Title: Foxo3 – Forkhead box protein O3 in Mus musculus

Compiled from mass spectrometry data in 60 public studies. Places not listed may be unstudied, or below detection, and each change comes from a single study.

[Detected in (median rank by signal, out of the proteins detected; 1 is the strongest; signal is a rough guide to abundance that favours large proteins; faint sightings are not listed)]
blood myeloid cells [#300 of 6000 (1 study)]
mini-oocytes [#2200 of 6000 (1 study)]
mast cells [#2900 of 6600 (1 study)]
reticulocytes [#1800 of 2700 (1 study)]
skin fibroblasts [#2700 of 5400 (1 study)]
cerebellum [#3300 of 6900 (3 studies, 3000 to 4700)]
full-grown oocytes [#2700 of 4200 (1 study)]
late 1-cell embryo [#3100 of 5200 (2 studies, 2800 to 3500)]
MIN6 cells [#4100 of 8300 (1 study)]
spleen [#4200 of 8600 (3 studies, 2800 to 5600)]
intestine [#3500 of 6000 (2 studies, 2600 to 4400)]
retina [#4200 of 7700 (1 study)]
heart [#3400 of 4900 (1 study)]
colon epithelial cells [#4100 of 6800 (1 study)]
microglia [#3900 of 6300 (1 study)]
primary myoblasts [#3900 of 6000 (1 study)]
forearm bone [#4000 of 6400 (1 study)]
embryonic stem cells [#4000 of 6500 (2 studies, 3600 to 4500)]
lung [#3900 of 5800 (3 studies, 2100 to 4900)]
E0771 cells [#4000 of 6000 (1 study)]
CD4+ T cells [#4600 of 7400 (3 studies, 3900 to 4900)]
lung fibroblasts [#4500 of 7100 (1 study)]
femur [#4300 of 6200 (1 study)]
Th2 cells [#4900 of 7200 (1 study)]
T cells [#5000 of 7400 (1 study)]
CD8+ T cells [#4900 of 7100 (3 studies, 3300 to 5300)]
cortical neurons [#5500 of 8600 (1 study)]
brain [#5700 of 9400 (1 study)]

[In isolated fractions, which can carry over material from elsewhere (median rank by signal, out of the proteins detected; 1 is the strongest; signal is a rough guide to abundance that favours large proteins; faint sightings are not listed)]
bone marrow, cytoplasm [#1900 of 7300 (1 study)]

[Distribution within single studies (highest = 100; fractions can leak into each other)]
cerebellum 100, olfactory bulb 50, hippocampus 41, tectum 41, down to frontal cortex 34

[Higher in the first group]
L-carnitine vs none, both under mTOR inhibitor for 2 days — single pre-implantation mouse embryos — 1.7x (n=5)
L-carnitine vs none, both under mTOR inhibitor for 5 days — single pre-implantation mouse embryos — 2.6x (n=4)
Foxn1 overexpression vs GFP control, both in normoxia — cultured mouse keratinocytes co-cultured with dermal fibroblasts — 3.1x
Foxn1 overexpression vs GFP control, both in hypoxia — cultured mouse keratinocytes co-cultured with dermal fibroblasts — 2.5x
late 1-cell embryo vs MII oocyte — mouse oocytes and preimplantation embryos — 2.1x (n=3)
low arginine vs normal arginine medium, both with GCN2iB — mouse MBEC4 brain microvascular endothelial cells — 1.6x (n=3)
4F mini-oocytes (day 21) vs in vivo fully grown oocytes — oocyte-like cells (mini-oocytes) induced in culture from mouse embryonic stem cells vs fully grown oocytes collected from ovaries of mice — 2.2x (n=3)
retinoic acid (36 h) vs untreated — in vitro cultured undifferentiated spermatogonia from mouse testis — 1.7x (n=3)

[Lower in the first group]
LPS and IL-4 (24 h) vs naive — CD19+ B cells sorted from lymph nodes of adult C57BL/6 mice — 2.4x (n=3)
TLR9 ligand added vs none, in wild-type B cells stimulated with anti-IgM and anti-CD40 — splenic CD23+ B cells from mice, purified and stimulated in vitro — 1.3x (n=4)
anti-CD40 + IL-4 (40 h) vs naive — B cells purified from lymph nodes of adult C57BL/6 mice — 1.8x (n=3)
anti-IgM (40 h) vs naive — B cells purified from lymph nodes of adult C57BL/6 mice — 1.8x (n=3)
anti-IgM + anti-CD40 (40 h) vs naive — B cells purified from lymph nodes of adult C57BL/6 mice — 2.1x (n=3)
anti-IgM + anti-CD40 + IL-4 (40 h) vs naive — B cells purified from lymph nodes of adult C57BL/6 mice — 2.1x (n=3)
FOXO inhibitor vs none, both with L-carnitine under mTOR inhibitor for 2 days — single pre-implantation mouse embryos — 2x (n=4)
FOXO inhibitor vs none, both with L-carnitine under mTOR inhibitor for 5 days — single pre-implantation mouse embryos — 2.3x (n=5)
adenine-induced chronic kidney disease vs control diet, both vehicle-treated — tibial bone marrow of adult male C57BL/6JCrl mice — 1.6x (n=5)
CD3/CD28 activation for 24 h vs non-stimulated, empty vector — primary CD4+ T cells from mice transduced with an empty vector — 1.6x (n=4)
CD3/CD28 activation for 48 h vs non-stimulated, empty vector — primary CD4+ T cells from mice transduced with an empty vector — 1.5x (n=4)
CD3/CD28 stimulation for 48 h vs not stimulated, Foxk1 knockout — CD8+ T cells from wild-type mice — 1.8x (n=4)
wild-type C. rodentium-attached cells (6 dpi) vs uninfected — EpCAM+ colonic epithelial cells sorted from distal colon of C57BL/6 mice — 1.9x (n=3)
CRM12 C. rodentium-attached cells (6 dpi) vs uninfected — EpCAM+ colonic epithelial cells sorted from distal colon of C57BL/6 mice — 1.9x (n=3)
CYLD-deficient vs wild-type, day 3 of reprogramming — mouse embryonic fibroblasts and early iPSC colonies during reprogramming with Yamanaka factors — quantified only in WT day 3 (n=3)
cycloheximide (9 h) vs untreated (9 h) — cultured early preimplantation embryos of mice — 3.2x (n=2)
cycloheximide (12 h) vs untreated (12 h) — cultured early preimplantation embryos of mice — 3x (n=2)
50 nM rapamycin (40 h) vs DMSO in Ctu1 knockout cells — mouse EPP2 pancreatic cancer cells with doxycycline-induced Cas9 — 1.6x (n=5)
wild-type Citrobacter rodentium infection vs uninfected — intestinal epithelial cells isolated from the colon of mice — 1.6x (n=2)
postnatal day 10 vs day 5 — oocytes isolated from mouse ovaries — 1.7x (n=6)
postnatal day 21 vs day 15 — oocytes isolated from mouse ovaries — 1.6x (n=6)
24 h 2D culture of primary hepatocytes vs whole liver — primary hepatocytes isolated from liver of adult male C57BL/6NTac mice and 2D-cultured vs liver of adult male C57BL/6NTac mice — quantified only in Liver (n=8)
4 weeks vs 1 week of age — spleen of C57BL/6J mice — 1.9x (n=10)
8 weeks vs 4 weeks of age — spleen of C57BL/6J mice — 1.6x (n=10)

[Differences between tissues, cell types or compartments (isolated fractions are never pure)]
cerebellum vs frontal cortex — Mus musculus — 2.8x higher (n=8)

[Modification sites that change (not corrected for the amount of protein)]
S252 phosphorylation (Q9WVH4): ruxolitinib and EPO vs EPO alone, wild-type JAK2 — mouse Ba/F3 pro-B cells expressing JAK2 — 3.8x lower (n=4)
S252 phosphorylation (UID30698): 0.1 Gy X-rays vs unirradiated, 0.5 h after irradiation — mouse IB10 embryonic stem cells — 2x lower (n=6)
S252 phosphorylation (Q9WVH4): 450 mOsm/l medium vs 350 mOsm/l control, both at 37 °C — quiescent primary lung fibroblasts from mice, grown to confluence in culture — 1.6x higher (n=2)
S252 phosphorylation (Q9WVH4): Fgfr2 lacking exon 18 fused to Bicc1 vs full-length Fgfr2 fused to Bicc1 — mouse NMuMG mammary epithelial cells stably expressing the indicated construct — 1.6x higher (n=3)
S279 phosphorylation (Q9WVH4): Ybx1 shRNA knockdown vs non-targeting shRNA — mouse Ba/F3 pro-B cells expressing JAK2 V617F — 2x lower (n=4)
S283 phosphorylation (Q9WVH4): BCNU and auranofin (2 h) vs untreated, both without insulin — 3T3-L1 adipocytes differentiated in culture from fibroblasts — 2.6x lower (n=4)
S283 phosphorylation (Q9WVH4): BCNU and auranofin (2 h) vs untreated, both stimulated with insulin — 3T3-L1 adipocytes differentiated in culture from fibroblasts — 2x lower (n=4)
S283 phosphorylation (Q9WVH4): chronic insulin vs untreated, both insulin-stimulated — mouse 3T3-L1 adipocytes differentiated in culture — 2.4x higher (n=4)
S283 phosphorylation (Q9WVH4): TNF vs untreated, both insulin-stimulated — mouse 3T3-L1 adipocytes differentiated in culture — 2x higher (n=4)
S283 phosphorylation (Q9WVH4): JAK2 V617F vs wild-type JAK2, both untreated — mouse Ba/F3 pro-B cells expressing JAK2 — quantified only in WT untreated (n=4)
S285 phosphorylation (Q9WVH4): chronic insulin vs untreated, both insulin-stimulated — mouse 3T3-L1 adipocytes differentiated in culture — 2.6x higher (n=4)
S285 phosphorylation (Q9WVH4): dexamethasone vs untreated, both insulin-stimulated — mouse 3T3-L1 adipocytes differentiated in culture — 2.6x higher (n=4)
S285 phosphorylation (Q9WVH4): TNF vs untreated, both insulin-stimulated — mouse 3T3-L1 adipocytes differentiated in culture — 3.7x higher (n=4)
S285 phosphorylation (Q9WVH4): dexamethasone vs untreated, both unstimulated — mouse 3T3-L1 adipocytes differentiated in culture — 3.5x higher (n=4)
S285 phosphorylation (Q9WVH4): TNF vs untreated, both unstimulated — mouse 3T3-L1 adipocytes differentiated in culture — 2x higher (n=4)
S293 phosphorylation (Q9WVH4): HBSS starvation (1 h) vs fed DMEM, in ULK1-re-expressing cells — ULK1/ULK2 double knockout mouse embryonic fibroblasts — 1.6x higher (n=5)
S424 phosphorylation (Q9WVH4): etoposide (0.5 µM, 4 h) vs untreated — mouse embryonic stem cells grown in SILAC medium — 1.7x higher (n=2)
S431 phosphorylation (Q9WVH4): dexamethasone vs untreated, both unstimulated — mouse 3T3-L1 adipocytes differentiated in culture — 2.6x higher (n=4)
S7 and/or S12 phosphorylation (Q9WVH4): TNF vs untreated, both insulin-stimulated — mouse 3T3-L1 adipocytes differentiated in culture — 2.8x higher (n=4)
S7 and/or S12 phosphorylation (Q9WVH4): dexamethasone vs untreated, both unstimulated — mouse 3T3-L1 adipocytes differentiated in culture — 3x higher (n=4)
S7 and/or S12 phosphorylation (Q9WVH4): TNF vs untreated, both unstimulated — mouse 3T3-L1 adipocytes differentiated in culture — 2.7x higher (n=4)
S7 and/or S12 phosphorylation (Q9WVH4): p38a deletion (4-hydroxytamoxifen) vs ethanol vehicle — mouse mammary tumour cells with a conditional p38a (Mapk14) allele, SILAC-labelled cultures, phosphopeptide-enriched — 1.7x higher (n=7)